10 kDa heat shock protein, mitochondrial (hspe1) in Xenopus tropicalis

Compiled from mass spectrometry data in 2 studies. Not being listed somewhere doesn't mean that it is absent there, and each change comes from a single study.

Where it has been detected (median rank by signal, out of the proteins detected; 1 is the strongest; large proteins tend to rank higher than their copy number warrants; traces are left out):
  embryo [#320 of 1900 (1 study)]
  toe tip [#760 of 2300 (1 study)]
  back skin [#840 of 2100 (1 study)]
  toe tip with claw [#1200 of 2100 (1 study)]